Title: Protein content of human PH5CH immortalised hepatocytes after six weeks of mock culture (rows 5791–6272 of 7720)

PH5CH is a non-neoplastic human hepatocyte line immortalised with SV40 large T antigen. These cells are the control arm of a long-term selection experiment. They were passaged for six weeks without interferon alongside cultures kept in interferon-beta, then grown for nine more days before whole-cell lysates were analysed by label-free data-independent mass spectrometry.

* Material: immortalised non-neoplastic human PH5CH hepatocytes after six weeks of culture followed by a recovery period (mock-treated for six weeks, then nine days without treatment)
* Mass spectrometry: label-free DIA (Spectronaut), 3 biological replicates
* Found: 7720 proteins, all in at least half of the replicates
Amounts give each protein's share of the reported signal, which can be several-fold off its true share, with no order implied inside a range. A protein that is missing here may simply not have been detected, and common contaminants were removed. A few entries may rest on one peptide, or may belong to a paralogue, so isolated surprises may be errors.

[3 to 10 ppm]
Acetyl-coenzyme A synthetase 2-like, mitochondrial (ACSS1); Aminoacylase-1 (ACY1); Disintegrin and metalloproteinase domain-containing protein 15 (ADAM15); ADAMTS-like protein 4 (ADAMTSL4); ADP-dependent glucokinase (ADPGK); Arf-GAP with GTPase, ANK repeat and PH domain-containing protein 3 (AGAP3); 1-acyl-sn-glycerol-3-phosphate acyltransferase gamma (AGPAT3); LIM domain-containing protein ajuba (AJUBA); A-kinase anchor protein 8-like (AKAP8L); A-kinase anchor protein 9 (AKAP9); GDP-Man:Man(3)GlcNAc(2)-PP-Dol alpha-1,2-mannosyltransferase (ALG11); Alpha-1,2-mannosyltransferase ALG9 (ALG9); DNA oxidative demethylase ALKBH2 (ALKBH2); Ankyrin repeat and IBR domain-containing protein 1 (ANKIB1); Ankyrin repeat and protein kinase domain-containing protein 1 (ANKK1); Ankyrin repeat domain-containing protein 13A (ANKRD13A); Ankyrin repeat domain-containing protein 27 (ANKRD27); Ankyrin repeat domain-containing protein 50 (ANKRD50); Apoptotic protease-activating factor 1 (APAF1); Amyloid beta precursor protein binding family B member 2 (APBB2); Amyloid beta precursor like protein 2 (APLP2); Arf-GAP with Rho-GAP domain, ANK repeat and PH domain-containing protein 1 (ARAP1); Brefeldin A-inhibited guanine nucleotide-exchange protein 2 (ARFGEF2); ADP-ribosylation factor-like protein 1 (ARL1); Arylsulfatase L (ARSL); Ankyrin repeat and SOCS box protein 6 (ASB6).
Cyclic AMP-dependent transcription factor ATF-7 (ATF7); Autophagy-related protein 13 (ATG13); Autophagy-related protein 2 homolog A (ATG2A); Potassium-transporting ATPase alpha chain 1 (ATP4A); V-type proton ATPase 116 kDa subunit a 2 (ATP6V0A2); 5-azacytidine-induced protein 2 (AZI2); Beta-1,3-galactosyltransferase 6 (B3GALT6); BAR/IMD domain-containing adapter protein 2-like 1 (BAIAP2L1); BRCA1-associated RING domain protein 1 (BARD1); Bcl-2-like protein 2 (BCL2L2); B-cell CLL/lymphoma 9 protein (BCL9); BEN domain-containing protein 3 (BEND3); BET1-like protein (BET1L); Polycomb complex protein BMI-1 (BMI1); BolA-like protein 1 (BOLA1); Bromodomain-containing protein 1 (BRD1); Bromodomain-containing protein 7 (BRD7); Fanconi anemia group J protein (BRIP1); Breast cancer metastasis-suppressor 1-like protein (BRMS1L); BTB/POZ domain-containing protein 2 (BTBD2); Ester hydrolase C11orf54 (C11orf54); UPF0235 protein C15orf40 (C15orf40); UPF0711 protein C18orf21 (C18orf21); UPF0449 protein C19orf25 (C19orf25); Uncharacterized protein C1orf122 (C1orf122); UPF0669 protein C6orf120 (C6orf120).
Bombesin receptor-activated protein C6orf89 (C6orf89); Carbonic anhydrase-related protein (CA8); Voltage-dependent L-type calcium channel subunit beta-3 (CACNB3); Splicing factor Cactin (CACTIN); Calcium/calmodulin-dependent protein kinase type 1D (CAMK1D); Caspase-4 (CASP4); Coiled-coil domain-containing protein 71L (CCDC71L); Coiled-coil domain-containing protein 97 (CCDC97); G1/S-specific cyclin-E2 (CCNE2); Cyclin-H (CCNH); Cell cycle progression protein 1 (CCPG1); M-phase inducer phosphatase 2 (CDC25B); Serine/threonine-protein kinase MRCK alpha (CDC42BPA); Cyclin-dependent kinase 16 (CDK16); CDK5 regulatory subunit-associated protein 2 (CDK5RAP2); Phosphatidate cytidylyltransferase 2 (CDS2); DNA replication factor Cdt1 (CDT1); CUGBP Elav-like family member 2 (CELF2); Centrosomal protein of 131 kDa (CEP131); Centrosomal protein of 76 kDa (CEP76); Centrosomal protein of 85 kDa (CEP85); Cilia- and flagella-associated protein 410 (CFAP410); Glutathione-specific gamma-glutamylcyclotransferase 2 (CHAC2); Mitochondrial intermembrane space import and assembly protein 40 (CHCHD4); Chromodomain-helicase-DNA-binding protein 7 (CHD7); Serine/threonine-protein kinase Chk2 (CHEK2).
CDGSH iron-sulfur domain-containing protein 1 (CISD1); CLK4-associating serine/arginine rich protein (CLASRP); Carboxymethylenebutenolidase homolog (CMBL); C-Maf-inducing protein (CMIP); Protein cornichon homolog 4 (CNIH4); Centriolin (CNTRL); Conserved oligomeric Golgi complex subunit 8 (COG8); Collagen alpha-1(II) chain (COL2A1); Collagen alpha-1(III) chain (COL3A1); COMM domain-containing protein 3 (COMMD3); Ubiquinone biosynthesis protein COQ4 homolog, mitochondrial (COQ4); Ubiquinone biosynthesis protein COQ9, mitochondrial (COQ9); Cytoplasmic polyadenylation element-binding protein 4 (CPEB4); Cellular retinoic acid-binding protein 2 (CRABP2); Protein disulfide isomerase CRELD1 (CRELD1); Protein disulfide isomerase CRELD2 (CRELD2); Cardiolipin synthase (CMP-forming) (CRLS1); CREB-regulated transcription coactivator 2 (CRTC2); Quinone oxidoreductase-like protein 1 (CRYZL1); Catenin alpha-2 (CTNNA2); CUE domain-containing protein 1 (CUEDC1); Cullin-7 (CUL7); Plasma membrane ascorbate-dependent reductase CYBRD1 (CYBRD1); Disabled homolog 2-interacting protein (DAB2IP); Death-associated protein kinase 1 (DAPK1); DDB1- and CUL4-associated factor 15 (DCAF15).
DDB1- and CUL4-associated factor 6 (DCAF6); Dephospho-CoA kinase domain-containing protein (DCAKD); Serine/threonine-protein kinase DCLK1 (DCLK1); mRNA-decapping enzyme 1A (DCP1A); mRNA-decapping enzyme 1B (DCP1B); m7GpppN-mRNA hydrolase (DCP2); Triacylglycerol hydrolase DDHD2 (DDHD2); Desmin (DES); Microprocessor complex subunit DGCR8 (DGCR8); D-glutamate cyclase, mitochondrial (DGLUCY); Dehydrogenase/reductase SDR family member 1 (DHRS1); Probable ATP-dependent RNA helicase DHX34 (DHX34); Disks large-associated protein 4 (DLGAP4); DmX-like protein 1 (DMXL1); DnaJ homolog subfamily B member 14 (DNAJB14); DnaJ homolog subfamily C member 14 (DNAJC14); Dedicator of cytokinesis protein 1 (DOCK1); Protein downstream neighbor of Son (DONSON); Diphthine methyl ester synthase (DPH5); Dipeptidyl peptidase 4 (DPP4); Dipeptidyl peptidase 2 (DPP7); Protein dpy-30 homolog (DPY30); Dermatan-sulfate epimerase (DSE); tRNA-uridine aminocarboxypropyltransferase 2 (DTWD2); E3 ubiquitin-protein ligase DTX3L (DTX3L); Cytoplasmic dynein 2 intermediate chain 2 (DYNC2I2).
EEF1A lysine methyltransferase 4 (EEF1AKMT4); Selenocysteine-specific elongation factor (EEFSEC); Eukaryotic translation initiation factor 5A-2 (EIF5A2); ETS domain-containing protein Elk-3 (ELK3); Echinoderm microtubule-associated protein-like 1 (EML1); Endonuclease domain-containing 1 protein (ENDOD1); Cytosolic endo-beta-N-acetylglucosaminidase (ENGASE); Endosome-associated-trafficking regulator 1 (ENTR1); Ephrin type-B receptor 4 (EPHB4); 3'-5' exoribonuclease 1 (ERI1); Glutamate-rich protein 5 (ERICH5); Epithelial splicing regulatory protein 2 (ESRP2); Ethanolamine kinase 1 (ETNK1); Transcription factor ETV6 (ETV6); Nuclease EXOG, mitochondrial (EXOG); Protein phosphatase EYA3 (EYA3); Protein FAM117B (FAM117B); Soluble lamin-associated protein of 75 kDa (FAM169A); Protein FAM8A1 (FAM8A1); E3 ubiquitin-protein ligase FANCL (FANCL); FERM, ARHGEF and pleckstrin domain-containing protein 1 (FARP1); Probable fibrosin-1 (FBRS); F-box only protein 9 (FBXO9); FIGNL1-interacting regulator of recombination and mitosis (FIRRM); Flt3-interacting zinc finger protein 1 (FIZ1); Peptidyl-prolyl cis-trans isomerase FKBP7 (FKBP7).
Ribitol 5-phosphate transferase FKRP (FKRP); Formin-like protein 2 (FMNL2); Fructosamine-3-kinase (FN3K); Forkhead box protein P1 (FOXP1); FAD-dependent oxidoreductase domain-containing protein 2 (FOXRED2); Folylpolyglutamate synthase, mitochondrial (FPGS); Fibronectin type III and SPRY domain-containing protein 1 (FSD1); Tissue alpha-L-fucosidase (FUCA1); FUN14 domain-containing protein 2 (FUNDC2); FYVE and coiled-coil domain-containing protein 1 (FYCO1); Guanidinoacetate N-methyltransferase (GAMT); Ganglioside-induced differentiation-associated protein 2 (GDAP2); Gem-associated protein 8 (GEMIN8); Guided entry of tail-anchored proteins factor 1 (GET1); Vitamin K-dependent gamma-carboxylase (GGCX); Glycerol kinase (GK); Glutamine synthetase (GLUL); Glypican-1 (GPC1); Integral membrane protein GPR180 (GPR180); Golgi pH regulator A (GPR89A/GPR89B); Protein Aster-A (GRAMD1A); General transcription factor IIH subunit 1 (GTF2H1); General transcription factor IIH subunit 5 (GTF2H5); GTP-binding protein 2 (GTPBP2); HEAT repeat-containing protein 5B (HEATR5B); Protein HEG homolog 1 (HEG1).
Hepatocyte growth factor (HGF); HIG1 domain family member 2A, mitochondrial (HIGD2A); Hepatocyte nuclear factor 1-beta (HNF1B); Homer protein homolog 3 (HOMER3); BLOC-2 complex member HPS3 (HPS3); Basement membrane-specific heparan sulfate proteoglycan core protein (HSPG2); Hyccin (HYCC1); Gamma-interferon-inducible protein 16 (IFI16); Interferon-induced protein with tetratricopeptide repeats 3 (IFIT3); Intraflagellar transport protein 122 homolog (IFT122); Intraflagellar transport protein 22 homolog (IFT22); Inhibitor of nuclear factor kappa-B kinase subunit beta (IKBKB); Interleukin-17 receptor A (IL17RA); Inositol polyphosphate 1-phosphatase (INPP1); Integrator complex subunit 14 (INTS14); Importin-13 (IPO13); Inositol-pentakisphosphate 2-kinase (IPPK); Interferon regulatory factor 2 (IRF2); Interferon regulatory factor 9 (IRF9); Integrin beta-1-binding protein 1 (ITGB1BP1); Integrin beta-4 (ITGB4); Integral membrane protein 2B (ITM2B); Protein ITPRID2 (ITPRID2); Protein Jade-3 (JADE3); Probable JmjC domain-containing histone demethylation protein 2C (JMJD1C); KN motif and ankyrin repeat domain-containing protein 1 (KANK1).
Katanin p60 ATPase-containing subunit A-like 2 (KATNAL2); Sickle tail protein homolog (KIAA1217); UPF0606 protein KIAA1549 (KIAA1549); Kinesin-like protein KIF1A (KIF1A); Centrosomal protein kizuna (KIZ); Kelch domain-containing protein 3 (KLHDC3); Kelch-like protein 42 (KLHL42); Kelch-like protein 9 (KLHL9); KxDL motif-containing protein 1 (KXD1); Lethal(3)malignant brain tumor-like protein 2 (L3MBTL2); Laminin subunit alpha-5 (LAMA5); Laminin subunit beta-3 (LAMB3); Ragulator complex protein LAMTOR3 (LAMTOR3); Ragulator complex protein LAMTOR5 (LAMTOR5); Lysosomal-associated transmembrane protein 4B (LAPTM4B); LIM domain-binding protein 1 (LDB1); Leukocyte receptor cluster member 9 (LENG9); LIM domain-containing protein 2 (LIMD2); LIM domain kinase 1 (LIMK1); Low-density lipoprotein receptor-related protein 8 (LRP8); Leucine-zipper-like transcriptional regulator 1 (LZTR1); Macoilin (MACO1); MAD2L1-binding protein (MAD2L1BP); Repressor of RNA polymerase III transcription MAF1 homolog (MAF1); Mannosyl-oligosaccharide 1,2-alpha-mannosidase IB (MAN1A2); Endoplasmic reticulum mannosyl-oligosaccharide 1,2-alpha-mannosidase (MAN1B1).
Mitogen-activated protein kinase kinase kinase 6 (MAP3K6); Mitogen-activated protein kinase kinase kinase 7 (MAP3K7); Mitogen-activated protein kinase 7 (MAPK7); Meiosis regulator and mRNA stability factor 1 (MARF1); MAP/microtubule affinity-regulating kinase 3 (MARK3); Calcium uniporter regulatory subunit MCUb, mitochondrial (MCUB); Enoyl-[acyl-carrier-protein] reductase, mitochondrial (MECR); Mediator of RNA polymerase II transcription subunit 12 (MED12); Mediator of RNA polymerase II transcription subunit 13 (MED13); Mediator of RNA polymerase II transcription subunit 30 (MED30); Mediator of RNA polymerase II transcription subunit 7 (MED7); Alpha-1,3-mannosyl-glycoprotein 4-beta-N-acetylglucosaminyltransferase B (MGAT4B); E3 ubiquitin-protein ligase MGRN1 (MGRN1); [F-actin]-monooxygenase MICAL1 (MICAL1); MICAL-like protein 2 (MICALL2); MHC class I polypeptide-related sequence B (MICB); Calcium uptake protein 2, mitochondrial (MICU2); MIF4G domain-containing protein (MIF4GD); MAP kinase-interacting serine/threonine-protein kinase 1 (MKNK1); Protein AF1q (MLLT11); Motile sperm domain-containing protein 2 (MOSPD2); Large ribosomal subunit protein bL34m (MRPL34); Myocardin-related transcription factor A (MRTFA); Metal-response element-binding transcription factor 2 (MTF2); Myotubularin (MTM1); Myotubularin-related protein 12 (MTMR12).
Phosphatidylinositol-3,5-bisphosphate 3-phosphatase MTMR3 (MTMR3); Myotubularin-related protein 9 (MTMR9); Protein MTSS 2 (MTSS2); Metaxin-3 (MTX3); Interferon-induced GTP-binding protein Mx1 (MX1); Myelin expression factor 2 (MYEF2); Unconventional myosin-XIX (MYO19); Unconventional myosin-If (MYO1F); Unconventional myosin-IXb (MYO9B); N-alpha-acetyltransferase 38, NatC auxiliary subunit (NAA38); NAD kinase (NADK); Protein NATD1 (NATD1); Neuron navigator 3 (NAV3); NCK-interacting protein with SH3 domain (NCKIPSD); Nuclear receptor coactivator 4 (NCOA4); Endonuclease 8-like 3 (NEIL3); Nuclear factor of activated T-cells 5 (NFAT5); Neugrin (NGRN); NF-kappa-B inhibitor-interacting Ras-like protein 1 (NKIRAS1); Nucleoside diphosphate kinase, mitochondrial (NME4); Nucleoside diphosphate kinase 6 (NME6); Nucleolar protein 4-like (NOL4L); Nuclear speckle splicing regulatory protein 1 (NSRP1); 7-methylguanosine phosphate-specific 5'-nucleotidase (NT5C3B); FMR1-interacting protein NUFIP1 (NUFIP1); Overexpressed in colon carcinoma 1 protein (OCC1).
Occludin (OCLN); Oxidoreductase NAD-binding domain-containing protein 1 (OXNAD1); 3-oxoacyl-[acyl-carrier-protein] synthase, mitochondrial (OXSM); Prolyl 3-hydroxylase 3 (P3H3); Transmembrane prolyl 4-hydroxylase (P4HTM); Probable proline--tRNA ligase, mitochondrial (PARS2); PAS domain-containing serine/threonine-protein kinase (PASK); Pre-B-cell leukemia transcription factor 2 (PBX2); Platelet endothelial aggregation receptor 1 (PEAR1); Retrotransposon-derived protein PEG10 (PEG10); Protein PET100 homolog, mitochondrial (PET100); Peroxisomal ATPase PEX1 (PEX1); Peroxisomal membrane protein 11B (PEX11B); PHD finger protein 10 (PHF10); Histone lysine demethylase PHF8 (PHF8); Phosphatidylinositol 4-kinase beta (PI4KB); Progesterone-induced-blocking factor 1 (PIBF1); GPI ethanolamine phosphate transferase 3, catalytic subunit (PIGO); GPI-anchor transamidase component PIGS (PIGS); Phosphatidylinositol 4,5-bisphosphate 3-kinase catalytic subunit alpha isoform (PIK3CA); Phosphatidylinositol 4-phosphate 5-kinase type-1 alpha (PIP5K1A); Membrane-associated tyrosine- and threonine-specific cdc2-inhibitory kinase (PKMYT1); Plakophilin-3 (PKP3); Phospholipase D2 (PLD2); Pleckstrin homology domain-containing family F member 1 (PLEKHF1); Pleckstrin homology domain-containing family G member 3 (PLEKHG3).
Phospholipid phosphatase 2 (PLPP2); Phospholipid transfer protein (PLTP); Plexin-A4 (PLXNA4); Mismatch repair endonuclease PMS2 (PMS2); DNA polymerase subunit gamma-1 (POLG); DNA-directed RNA polymerase II subunit RPB11-a (POLR2J); DNA-directed RNA polymerase, mitochondrial (POLRMT); Protein phosphatase 1 regulatory subunit 16A (PPP1R16A); Protein phosphatase PTC7 homolog (PPTC7); cAMP-dependent protein kinase catalytic subunit beta (PRKACB); 5'-AMP-activated protein kinase subunit gamma-2 (PRKAG2); PRKR-interacting protein 1 (PRKRIP1); Homologous-pairing protein 2 homolog (PSMC3IP); 26S proteasome non-ATPase regulatory subunit 10 (PSMD10); Proline-serine-threonine phosphatase-interacting protein 2 (PSTPIP2); Prostate tumor-overexpressed gene 1 protein (PTOV1); Tyrosine-protein phosphatase non-receptor type 13 (PTPN13); Tyrosine-protein phosphatase non-receptor type 3 (PTPN3); Tyrosine-protein phosphatase non-receptor type 9 (PTPN9); Receptor-type tyrosine-protein phosphatase kappa (PTPRK); R3H and coiled-coil domain-containing protein 1 (R3HCC1); Rab11 family-interacting protein 5 (RAB11FIP5); Ras-related protein Rab-2B (RAB2B); Ras-related protein Rab-4B (RAB4B); Ras-related protein Rab-6B (RAB6B); Ras-specific guanine nucleotide-releasing factor RalGPS2 (RALGPS2).
Ran-binding protein 6 (RANBP6); Rap guanine nucleotide exchange factor 1 (RAPGEF1); Probable arginine--tRNA ligase, mitochondrial (RARS2); Ras GTPase-activating protein 2 (RASA2); Retinoblastoma-associated protein (RB1); RB1-inducible coiled-coil protein 1 (RB1CC1); DNA endonuclease RBBP8 (RBBP8); ATP-dependent DNA helicase Q4 (RECQL4); DNA-binding protein REPIN1 (REPIN1); All-trans-retinol 13,14-reductase (RETSAT); E3 ubiquitin-protein ligase RFWD3 (RFWD3); Ral guanine nucleotide dissociation stimulator-like 2 (RGL2); Regulator of G-protein signaling 3 (RGS3); Rho-related BTB domain-containing protein 3 (RHOBTB3); Rho-related GTP-binding protein RhoD (RHOD); Rapamycin-insensitive companion of mTOR (RICTOR); Antiviral innate immune response receptor RIG-I (RIGI); RAD50-interacting protein 1 (RINT1); E3 ubiquitin-protein ligase RNF115 (RNF115); E3 ubiquitin-protein ligase RNF123 (RNF123); E3 ubiquitin-protein ligase RNF126 (RNF126); E3 ubiquitin-protein ligase RNF169 (RNF169); RING finger protein 214 (RNF214); RNA-binding region-containing protein 3 (RNPC3); Retinitis pigmentosa 9 protein (RP9); Putative RNA polymerase II subunit B1 CTD phosphatase RPAP2 (RPAP2).
Ribosome production factor 1 (RPF1); Ribonuclease P protein subunit p40 (RPP40); Rhotekin (RTKN); Protein Smaug homolog 2 (SAMD4B); Sterile alpha motif domain-containing protein 9 (SAMD9); Protein salvador homolog 1 (SAV1); Sec1 family domain-containing protein 2 (SCFD2); Short coiled-coil protein (SCOC); Succinate dehydrogenase [ubiquinone] cytochrome b small subunit, mitochondrial (SDHD); Selenoprotein S (SELENOS); Selenide, water dikinase 2 (SEPHS2); Small EDRK-rich factor 2 (SERF2); Sestrin-2 (SESN2); Histone-lysine N-methyltransferase SETD2 (SETD2); Sideroflexin-4 (SFXN4); Sphingosine-1-phosphate phosphatase 1 (SGPP1); SH2 domain-containing adapter protein B (SHB); SH3KBP1-binding protein 1 (SHKBP1); Suppressor of IKBKE 1 (SIKE1); NAD-dependent protein deacetylase sirtuin-3, mitochondrial (SIRT3); SKA complex subunit 1 (SKA1); Monocarboxylate transporter 8 (SLC16A2); Neutral amino acid transporter A (SLC1A4); Kidney mitochondrial carrier protein 1 (SLC25A30); Solute carrier family 2, facilitated glucose transporter member 6 (SLC2A6); Zinc transporter ZIP6 (SLC39A6).
Serine/threonine-protein kinase SMG1 (SMG1); Telomerase-binding protein EST1A (SMG6); Small integral membrane protein 26 (SMIM26); E3 ubiquitin-protein ligase SMURF2 (SMURF2); Smad nuclear-interacting protein 1 (SNIP1); Sorting nexin-18 (SNX18); Sorting nexin-33 (SNX33); Transcription factor Sp3 (SP3); Mitochondrial inner membrane m-AAA protease component paraplegin (SPG7); Signal transducer and activator of transcription 5B (STAT5B); Stanniocalcin-2 (STC2); Stimulator of interferon genes protein (STING1); Serine/threonine-protein kinase 26 (STK26); Serine/threonine-protein kinase 35 (STK35); Syntaxin-binding protein 5 (STXBP5); Sulfotransferase 1C2 (SULT1C2); Synaptic vesicle glycoprotein 2A (SV2A); Small VCP/p97-interacting protein (SVIP); Nesprin-2 (SYNE2); Synaptojanin-2 (SYNJ2); Transcription initiation factor TFIID subunit 8 (TAF8); Protein TANC1 (TANC1); Protein TANC2 (TANC2); Deoxyribonuclease TATDN3 (TATDN3); TBC1 domain family member 4 (TBC1D4); Transcription factor 7-like 2 (TCF7L2).
Tyrosyl-DNA phosphodiesterase 1 (TDP1); Tudor domain-containing protein 3 (TDRD3); Tudor domain-containing protein 7 (TDRD7); TCF3 fusion partner (TFPT); Threonine synthase-like 1 (THNSL1); Mitochondrial import inner membrane translocase subunit Tim8 B (TIMM8B); TIMELESS-interacting protein (TIPIN); Triokinase/FMN cyclase (TKFC); Transducin-like enhancer protein 4 (TLE4); Transmembrane protein 102 (TMEM102); Transmembrane protein 131 (TMEM131); Transmembrane protein 50B (TMEM50B); Transmembrane protein 87A (TMEM87A); Trinucleotide repeat-containing gene 6B protein (TNRC6B); TNF receptor-associated factor 3 (TRAF3); E3 ubiquitin-protein ligase TRIM38 (TRIM38); tRNA methyltransferase 10 homolog A (TRMT10A); tRNA-splicing endonuclease subunit Sen2 (TSEN2); Tetratricopeptide repeat protein 17 (TTC17); Protein tweety homolog 3 (TTYH3); Dolichyl-diphosphooligosaccharide--protein glycosyltransferase subunit TUSC3 (TUSC3); Terminal uridylyltransferase 7 (TUT7); Thioredoxin domain-containing protein 11 (TXNDC11); Thioredoxin reductase 2, mitochondrial (TXNRD2); Ubiquitin/ISG15-conjugating enzyme E2 L6 (UBE2L6); RING finger protein 37 (UBOX5).
BRCA1-A complex subunit RAP80 (UIMC1); Ubiquitin carboxyl-terminal hydrolase 1 (USP1); Ubiquitin carboxyl-terminal hydrolase 34 (USP34); Ubiquitin carboxyl-terminal hydrolase 36 (USP36); Vesicle-associated membrane protein 4 (VAMP4); Vang-like protein 1 (VANGL1); Vitamin K epoxide reductase complex subunit 1-like protein 1 (VKORC1L1); Syndetin (VPS50); Serine/threonine-protein kinase VRK2 (VRK2); Vesicle transport through interaction with t-SNAREs homolog 1A (VTI1A); WD repeat-containing protein 19 (WDR19); WD repeat-containing protein 20 (WDR20); WD repeat-containing protein 37 (WDR37); WD repeat domain phosphoinositide-interacting protein 4 (WDR45); Protein wntless homolog (WLS); Bifunctional 3'-5' exonuclease/ATP-dependent helicase WRN (WRN); Protein yippee-like 5 (YPEL5); Zinc finger and BTB domain-containing protein 21 (ZBTB21); Zinc finger and BTB domain-containing protein 38 (ZBTB38); Protein archease (ZBTB8OS); Zinc finger CCCH domain-containing protein 13 (ZC3H13); Zinc finger CCCH domain-containing protein 4 (ZC3H4); Zinc finger CCHC domain-containing protein 3 (ZCCHC3); Zinc finger CCHC domain-containing protein 9 (ZCCHC9); Palmitoyltransferase ZDHHC17 (ZDHHC17); mRNA decay activator protein ZFP36L2 (ZFP36L2).
Zinc finger Y-chromosomal protein (ZFY/ZFX); Zinc fingers and homeoboxes protein 1 (ZHX1); Zinc fingers and homeoboxes protein 3 (ZHX3); Zinc finger matrin-type protein 2 (ZMAT2); Zinc finger protein 106 (ZNF106); Zinc finger protein 169 (ZNF169); Zinc finger protein 280C (ZNF280C); Zinc finger protein 330 (ZNF330); Zinc finger protein 362 (ZNF362); Zinc finger protein 384 (ZNF384); Zinc finger protein 512B (ZNF512B); NFX1-type zinc finger-containing protein 1 (ZNFX1); Zinc finger SWIM domain-containing protein 8 (ZSWIM8); Protein zyg-11 homolog B (ZYG11B).